PC 45:4

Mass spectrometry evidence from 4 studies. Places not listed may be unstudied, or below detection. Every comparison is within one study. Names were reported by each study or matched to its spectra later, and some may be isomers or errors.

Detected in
* sciatic nerve (Mus musculus): 3 studies
* kidney (Mus musculus): 2 studies
* blood plasma (Mus musculus): 1 study
* retina (Mus musculus): 1 study
* dorsal root ganglion (Mus musculus): 1 study